Actl10 – Actin-like protein 10 in Mus musculus

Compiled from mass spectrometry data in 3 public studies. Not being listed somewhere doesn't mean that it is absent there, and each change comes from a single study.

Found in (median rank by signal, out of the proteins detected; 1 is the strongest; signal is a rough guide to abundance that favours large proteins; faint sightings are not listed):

* sperm [#1700 of 4200 (1 study)]
* testis [#5600 of 8400 (1 study)]

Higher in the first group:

* sorted male germ cells from mouse testis; round spermatids vs late diplotene spermatocytes: quantified only in Round spermatids (n=3)